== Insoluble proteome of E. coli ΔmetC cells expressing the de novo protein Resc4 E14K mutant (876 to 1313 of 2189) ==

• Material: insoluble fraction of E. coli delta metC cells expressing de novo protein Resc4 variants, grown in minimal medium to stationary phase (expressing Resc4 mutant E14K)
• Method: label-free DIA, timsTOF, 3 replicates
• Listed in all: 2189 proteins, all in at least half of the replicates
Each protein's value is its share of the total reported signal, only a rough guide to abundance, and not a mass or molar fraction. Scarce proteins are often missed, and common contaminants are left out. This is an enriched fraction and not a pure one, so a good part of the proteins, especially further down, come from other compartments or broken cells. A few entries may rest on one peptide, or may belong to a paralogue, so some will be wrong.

rank	symbol	protein_id	share (ppm)	detected_in
876	ycdY	P75915	140	3/3
877	yciA	P0A8Z0	140	3/3
878	yhhW	P46852	140	3/3
879	yhjJ	P37648	140	3/3
880	glgB	P07762	140	3/3
881	rpe	P0AG07	140	3/3
882	dgoR	P31460	140	3/3
883	mrp	P0AF08	140	3/3
884	dapB	P04036	140	3/3
885	pal	P0A912	140	3/3
886	gyrA	P0AES4	140	3/3
887	mazE	P0AE72	140	3/3
888	yjjV	P39408	140	3/3
889	yiiM	P32157	140	3/3
890	nanQ	P45424	140	3/3
891	thrA	P00561	140	3/3
892	yihI	P0A8H6	140	3/3
893	proV	P14175	140	3/3
894	selD	P16456	140	3/3
895	cdd	P0ABF6	140	3/3
896	yhbS	P63417	140	3/3
897	ycjY	P76049	140	3/3
898	dsbC	P0AEG6	140	3/3
899	ucpA	P37440	140	3/3
900	purL	P15254	140	3/3
901	mppA	P77348	140	3/3
902	secG	P0AG99	130	3/3
903	tmk	P0A720	130	3/3
904	glf	P37747	130	3/3
905	ybdF	P0AAT2	130	3/3
906	aphA	P0AE22	130	3/3
907	slt	P0AGC3	130	3/3
908	corC	P0AE78	130	3/3
909	gltD	P09832	130	3/3
910	rsmE	P0AGL7	130	3/3
911	trmB	P0A8I5	130	3/3
912	tsaC	P45748	130	3/3
913	metH	P13009	130	3/3
914	asnA	P00963	130	3/3
915	eptC	P0CB39	130	3/3
916	sodC	P0AGD1	130	2/3
917	exbB	P0ABU7	130	3/3
918	murF	P11880	130	3/3
919	fadR	P0A8V6	130	3/3
920	ycaO	P75838	130	3/3
921	tus	P16525	130	3/3
922	copA	Q59385	130	3/3
923	mtlD	P09424	130	3/3
924	nfsA	P17117	130	3/3
925	cnu	P64467	130	3/3
926	mnmE	P25522	130	3/3
927	ybiT	P0A9U3	130	3/3
928	murD	P14900	130	3/3
929	rluC	P0AA39	130	3/3
930	yajI	P46122	130	3/3
931	yfbR	P76491	130	3/3
932	dapF	P0A6K1	130	3/3
933	yfcD	P65556	130	3/3
934	yibQ	P37691	130	3/3
935	dcd	P28248	130	3/3
936	acnA	P25516	130	3/3
937	dapE	P0AED7	130	3/3
938	pdxH	P0AFI7	130	3/3
939	pyrH	P0A7E9	130	3/3
940	mltG	P28306	130	3/3
941	tonB	P02929	130	3/3
942	glk	P0A6V8	130	3/3
943	hemB	P0ACB2	130	3/3
944	deoA	P07650	120	3/3
945	relB	P0C079	120	3/3
946	kdgK	P37647	120	3/3
947	yihX	P0A8Y3	120	3/3
948	ybhB	P12994	120	3/3
949	yedP	P76329	120	3/3
950	loiP	P25894	120	3/3
951	rpiB	P37351	120	3/3
952	nfrA	P31600	120	3/3
953	katE	P21179	120	3/3
954	frmA	P25437	120	3/3
955	purM	P08178	120	3/3
956	rluD	P33643	120	3/3
957	fumD	P0ACX5	120	3/3
958	gabD	P25526	120	3/3
959	ptsG	P69786	120	3/3
960	rseA	P0AFX7	120	3/3
961	yghA	P0AG84	120	3/3
962	gpsA	P0A6S7	120	3/3
963	rluB	P37765	120	3/3
964	yfcL	P64540	120	3/3
965	nudF	Q93K97	120	3/3
966	dcp	P24171	120	3/3
967	ydfZ	P64463	120	3/3
968	purB	P0AB89	120	3/3
969	polA	P00582	120	3/3
970	mrcB	P02919	120	3/3
971	yedD	P31063	120	3/3
972	pncA	P21369	120	3/3
973	rep	P09980	120	3/3
974	yqjG	P42620	120	3/3
975	fbp	P0A993	120	3/3
976	tgt	P0A847	120	3/3
977	rof	P0AFW8	120	3/3
978	yoaC	P64490	120	3/3
979	yigL	P27848	120	3/3
980	rfbD	P37760	120	3/3
981	pyrG	P0A7E5	120	3/3
982	amn	P0AE12	120	3/3
983	ruvA	P0A809	110	3/3
984	rna	P21338	110	3/3
985	glgC	P0A6V1	110	3/3
986	ahr	P27250	110	3/3
987	frdB	P0AC47	110	3/3
988	lysU	P0A8N5	110	3/3
989	prkB	P0AEX5	110	3/3
990	yqgF	P0A8I1	110	3/3
991	yecF	P0AD07	110	3/3
992	pstB	P0AAH0	110	3/3
993	thrB	P00547	110	3/3
994	rsgA	P39286	110	3/3
995	lapB	P0AB58	110	3/3
996	cysC	P0A6J1	110	3/3
997	sstT	P0AGE4	110	3/3
998	ubiG	P17993	110	3/3
999	yaaA	P0A8I3	110	3/3
1000	rsmD	P0ADX9	110	3/3
1001	manA	P00946	110	3/3
1002	sufD	P77689	110	3/3
1003	treA	P13482	110	3/3
1004	yjbJ	P68206	110	3/3
1005	rcsD	P39838	110	3/3
1006	queA	P0A7F9	110	3/3
1007	nanR	P0A8W0	110	3/3
1008	tdh	P07913	110	3/3
1009	recN	P05824	110	3/3
1010	rfbB	P37759	110	3/3
1011	hcxB	P30178	110	3/3
1012	thiL	P0AGG0	110	3/3
1013	uxuA	P24215	110	3/3
1014	degS	P0AEE3	110	3/3
1015	nrdR	P0A8D0	110	3/3
1016	glmS	P17169	110	3/3
1017	cysN	P23845	110	3/3
1018	asnB	P22106	110	3/3
1019	menI	P77781	110	3/3
1020	dusA	P32695	110	3/3
1021	holC	P28905	110	3/3
1022	bepA	P66948	110	3/3
1023	murA	P0A749	110	3/3
1024	mdoD	P40120	110	3/3
1025	ygfB	P0A8C4	110	3/3
1026	gltL	P0AAG3	110	3/3
1027	ygiF	P30871	110	3/3
1028	gsiA	P75796	110	3/3
1029	folP	P0AC13	110	3/3
1030	yjgR	P39342	110	3/3
1031	trmL	P0AGJ7	110	3/3
1032	emrA	P27303	110	3/3
1033	tam	P76145	110	3/3
1034	ycgL	P0AB43	110	3/3
1035	ftsA	P0ABH0	100	3/3
1036	ffh	P0AGD7	100	3/3
1037	mnmA	P25745	100	3/3
1038	entF	P11454	100	3/3
1039	cpdB	P08331	100	3/3
1040	yjgM	P39337	100	3/3
1041	lepB	P00803	100	3/3
1042	arcB	P0AEC3	100	3/3
1043	ruvB	P0A812	100	3/3
1044	yebY	P64506	100	3/3
1045	ycbX	P75863	100	3/3
1046	oxyR	P0ACQ4	100	3/3
1047	sixA	P76502	100	3/3
1048	rclB	P75687	100	3/3
1049	yffS	P76550	100	3/3
1050	elaA	P0AEH3	99	3/3
1051	yciE	P21363	99	3/3
1052	ycbZ	P75867	99	3/3
1053	trpR	P0A881	99	3/3
1054	aspA	P0AC38	98	3/3
1055	ugd	P76373	98	3/3
1056	yigI	P0ADP2	98	3/3
1057	cnoX	P77395	98	3/3
1058	fhuC	P07821	97	3/3
1059	yhjG	P37645	97	3/3
1060	yeaG	P0ACY3	97	3/3
1061	tauD	P37610	97	3/3
1062	zntB	P64423	97	3/3
1063	sapF	P0AAH8	97	3/3
1064	ybfF	P75736	96	3/3
1065	minC	P18196	96	3/3
1066	diaA	P66817	96	3/3
1067	radA	P24554	96	3/3
1068	ybgC	P0A8Z3	96	3/3
1069	ygiC	P0ADT5	95	3/3
1070	eutL	P76541	95	3/3
1071	miaB	P0AEI1	95	3/3
1072	soxS	P0A9E2	95	3/3
1073	pstS	P0AG82	95	3/3
1074	mpl	P37773	95	3/3
1075	lpxM	P24205	94	3/3
1076	ypeA	P76539	94	3/3
1077	rsmI	P67087	94	3/3
1078	rlmJ	P37634	94	3/3
1079	rpoD	P00579	93	3/3
1080	thiS	O32583	93	3/3
1081	suhB	P0ADG4	93	3/3
1082	yihD	P0ADP9	93	3/3
1083	ggt	P18956	93	3/3
1084	sbmC	P33012	93	3/3
1085	dsbG	P77202	93	3/3
1086	rarA	P0AAZ4	92	3/3
1087	rsmG	P0A6U5	92	3/3
1088	zur	P0AC51	92	3/3
1089	pncB	P18133	92	3/3
1090	pepA	P68767	92	3/3
1091	pdxJ	P0A794	92	3/3
1092	hemY	P0ACB7	92	3/3
1093	ppiC	P0A9L5	91	3/3
1094	coaA	P0A6I3	91	3/3
1095	dnaN	P0A988	90	3/3
1096	trmA	P23003	90	3/3
1097	mrdA	P0AD65	90	3/3
1098	gyrB	P0AES6	90	3/3
1099	glpR	P0ACL0	90	3/3
1100	mmuP	Q47689	89	3/3
1101	maeA	P26616	89	3/3
1102	sfsA	P0A823	89	3/3
1103	hscA	P0A6Z1	89	3/3
1104	tolR	P0ABV6	89	3/3
1105	fnr	P0A9E5	89	3/3
1106	waaA	P0AC75	89	3/3
1107	narY	P19318	89	2/3
1108	ybjT	P75822	89	3/3
1109	malP	P00490	89	3/3
1110	prlC	P27298	88	3/3
1111	gcvP	P33195	88	3/3
1112	greB	P30128	88	3/3
1113	bolA	P0ABE2	88	3/3
1114	selB	P14081	87	3/3
1115	rng	P0A9J0	87	3/3
1116	malT	P06993	86	3/3
1117	rlmI	P75876	86	3/3
1118	mog	P0AF03	86	3/3
1119	sthA	P27306	86	3/3
1120	ghxP	P0AF52	86	3/3
1121	ptrA	P05458	86	3/3
1122	baeR	P69228	86	3/3
1123	tdk	P23331	86	3/3
1124	yjiA	P24203	86	3/3
1125	sapA	Q47622	85	3/3
1126	murC	P17952	85	3/3
1127	mgtA	P0ABB8	85	3/3
1128	ychN	P0AB52	85	3/3
1129	ilvD	P05791	85	3/3
1130	lamB	P02943	85	3/3
1131	uspD	P0AAB8	85	3/3
1132	yhbW	P0ADV5	85	3/3
1133	yejM	P0AD27	85	3/3
1134	nagB	P0A759	85	3/3
1135	dhaM	P37349	85	3/3
1136	dicA	P06966	84	3/3
1137	dhaK	P76015	84	3/3
1138	yeiG	P33018	84	3/3
1139	fdoG	P32176	84	3/3
1140	yceM	P75931	83	3/3
1141	poxB	P07003	83	3/3
1142	pdhR	P0ACL9	83	3/3
1143	ghrA	P75913	83	3/3
1144	yacG	P0A8H8	83	3/3
1145	yidR	P31455	83	3/3
1146	arsC	P0AB96	82	3/3
1147	prfC	P0A7I4	82	3/3
1148	bfr	P0ABD3	82	3/3
1149	yhhA	P0ADX7	82	3/3
1150	aroH	P00887	82	3/3
1151	glrR	P0AFU4	82	3/3
1152	rlmA	P36999	82	3/3
1153	mqsA	Q46864	82	3/3
1154	ydcS	P76108	82	3/3
1155	yeaE	P76234	81	3/3
1156	yfeD	P27238	81	3/3
1157	rnr	P21499	81	3/3
1158	ilvI	P00893	81	3/3
1159	purN	P08179	81	3/3
1160	plsX	P27247	81	3/3
1161	ugpB	P0AG80	81	3/3
1162	sohB	P0AG14	81	3/3
1163	yjjX	P39411	80	3/3
1164	nikR	P0A6Z6	80	3/3
1165	pckA	P22259	80	3/3
1166	blc	P0A901	80	3/3
1167	xynR	P77300	80	3/3
1168	lptE	P0ADC1	79	3/3
1169	fumA	P0AC33	79	3/3
1170	rlmE	P0C0R7	79	3/3
1171	tldD	P0AGG8	79	3/3
1172	dnaA	P03004	79	3/3
1173	slyX	P0A8R4	79	3/3
1174	glgP	P0AC86	78	3/3
1175	rnpA	P0A7Y8	78	3/3
1176	tamA	P0ADE4	77	3/3
1177	pqiB	P43671	77	3/3
1178	zipA	P77173	77	3/3
1179	mipA	P0A908	77	3/3
1180	apaG	P62672	77	3/3
1181	bglA	Q46829	77	3/3
1182	sufA	P77667	77	3/3
1183	rbsK	P0A9J6	77	3/3
1184	otsB	P31678	77	3/3
1185	ybeY	P0A898	77	3/3
1186	ung	P12295	77	3/3
1187	cydB	P0ABK2	77	3/3
1188	yebV	P64503	77	3/3
1189	rfbC	P37745	77	3/3
1190	nanM	P39371	77	3/3
1191	glpX	P0A9C9	76	3/3
1192	treR	P36673	76	3/3
1193	yagU	P0AAA1	75	3/3
1194	pqqL	P31828	75	3/3
1195	moeA	P12281	75	3/3
1196	ycfH	P0AFQ7	75	3/3
1197	ppsR	P0A8A4	75	3/3
1198	creC	P08401	75	2/3
1199	fimA	P04128	75	3/3
1200	nudC	P32664	74	3/3
1201	bluF	P75990	74	3/3
1202	yigB	P0ADP0	74	3/3
1203	cspG	P0A978	74	3/3
1204	panZ	P37613	73	3/3
1205	puuR	P0A9U6	73	3/3
1206	proX	P0AFM2	73	3/3
1207	ybcH	P37325	73	3/3
1208	yggL	P38521	73	3/3
1209	cysE	P0A9D4	72	3/3
1210	ppx	P0AFL6	72	3/3
1211	cutA	P69488	72	3/3
1212	rcnB	P64534	72	3/3
1213	qorA	P28304	72	3/3
1214	metI	P31547	71	3/3
1215	chaB	P0AE63	71	2/3
1216	trkA	P0AGI8	71	3/3
1217	curA	P76113	71	3/3
1218	tolQ	P0ABU9	71	3/3
1219	narG	P09152	70	3/3
1220	kbl	P0AB77	70	3/3
1221	tatB	P69425	70	3/3
1222	yjbQ	P0AF48	70	3/3
1223	tsaB	P76256	70	3/3
1224	glnK	P0AC55	70	3/3
1225	coaE	P0A6I9	70	3/3
1226	coaD	P0A6I6	70	3/3
1227	nlpI	P0AFB1	70	3/3
1228	fis	P0A6R3	70	3/3
1229	cedA	P0AE60	70	3/3
1230	cobB	P75960	69	3/3
1231	yaiW	P77562	69	3/3
1232	argA	P0A6C5	69	3/3
1233	murE	P22188	69	3/3
1234	nagE	P09323	69	3/3
1235	acrB	P31224	69	3/3
1236	garR	P0ABQ2	68	3/3
1237	pxpB	P0AAV4	68	3/3
1238	anmK	P77570	68	3/3
1239	uvrY	P0AED5	68	3/3
1240	nrdF	P37146	68	3/3
1241	iscX	P0C0L9	68	3/3
1242	cdh	P06282	68	3/3
1243	yceB	P0AB26	68	3/3
1244	yhdE	P25536	68	3/3
1245	oppB	P0AFH2	67	3/3
1246	modE	P0A9G8	67	3/3
1247	mukE	P22524	67	3/3
1248	yfeX	P76536	67	3/3
1249	ysgA	P56262	67	3/3
1250	ybaY	P77717	67	3/3
1251	hxpA	P77625	67	3/3
1252	lptA	P0ADV1	67	3/3
1253	grxA	P68688	67	3/3
1254	cvrA	P76007	66	3/3
1255	paaY	P77181	66	3/3
1256	allE	P75713	66	3/3
1257	rsmA	P06992	66	3/3
1258	yciH	P08245	66	3/3
1259	tyrR	P07604	66	3/3
1260	ispF	P62617	66	3/3
1261	fadM	P77712	66	3/3
1262	malK	P68187	66	3/3
1263	malE	P0AEX9	66	3/3
1264	queE	P64554	66	3/3
1265	trxC	P0AGG4	65	3/3
1266	smrB	P0A8B2	65	3/3
1267	ftsN	P29131	65	3/3
1268	ribD	P25539	65	3/3
1269	yacC	P0AA95	64	3/3
1270	nrdA	P00452	64	3/3
1271	secY	P0AGA2	64	3/3
1272	cmoA	P76290	64	3/3
1273	yciF	P21362	64	3/3
1274	ubiC	P26602	64	3/3
1275	gatC	P69831	64	3/3
1276	ligA	P15042	64	3/3
1277	cbpA	P36659	64	3/3
1278	kdsD	P45395	64	3/3
1279	nagC	P0AF20	63	3/3
1280	nrdB	P69924	63	3/3
1281	entE	P10378	63	3/3
1282	spy	P77754	63	3/3
1283	yaiL	P51024	63	3/3
1284	thiQ	P31548	63	3/3
1285	guaD	P76641	63	3/3
1286	lacZ	P00722	63	3/3
1287	ydfK/ynaE	P76154	63	3/3
1288	zapD	P36680	63	3/3
1289	ydcI	P77171	63	3/3
1290	ynfD	P76172	63	3/3
1291	rbsD	P04982	63	3/3
1292	ampD	P13016	62	3/3
1293	ubiI	P25535	62	3/3
1294	dnaX	P06710	62	3/3
1295	speG	P0A951	62	3/3
1296	nudL	P43337	62	3/3
1297	kgtP	P0AEX3	61	3/3
1298	deoR	P0ACK5	61	3/3
1299	djlA	P31680	61	3/3
1300	fecR	P23485	61	3/3
1301	alr	P0A6B4	61	3/3
1302	rlmH	P0A8I8	61	3/3
1303	pxpC	P75745	61	3/3
1304	sufB	P77522	61	3/3
1305	ydhQ	P77552	61	3/3
1306	sdaB	P30744	61	3/3
1307	serB	P0AGB0	61	3/3
1308	glpD	P13035	60	3/3
1309	wbbJ	P37750	60	3/3
1310	hemE	P29680	60	3/3
1311	acpT	P37623	60	3/3
1312	glnL	P0AFB5	60	3/3
1313	cycA	P0AAE0	60	3/3